== gmn-1, Geminin homolog, Caenorhabditis elegans ==

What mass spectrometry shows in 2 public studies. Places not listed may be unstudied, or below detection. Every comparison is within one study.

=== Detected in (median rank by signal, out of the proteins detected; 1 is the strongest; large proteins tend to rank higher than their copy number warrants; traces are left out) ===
  whole organism  #3000 of 4500 (1 study)

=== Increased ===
  whole adult C. elegans worms | day 5 vs day 1 of adulthood, wild type | 2.9-fold (n=4)
  whole adult C. elegans worms | daf-2(e1370) vs wild type, both at day 15 of adulthood | quantified only in daf-2 day 15 (n=4)